== Chaetomium thermophilum Mitochondrial outer membrane protein porin (CTHT_0063120) ==

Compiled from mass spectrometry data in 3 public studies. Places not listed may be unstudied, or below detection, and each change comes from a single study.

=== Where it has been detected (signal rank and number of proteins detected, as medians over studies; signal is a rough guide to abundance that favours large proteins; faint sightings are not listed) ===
- mycelium: rank 47 of 3700 (1 study)
- cultured cells: rank 150 of 5000 (1 study)

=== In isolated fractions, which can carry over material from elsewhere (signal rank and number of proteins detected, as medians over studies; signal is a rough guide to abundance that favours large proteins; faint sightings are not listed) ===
- cultured cells, high-molecular-weight SEC fractions: rank 300 of 3000 (1 study)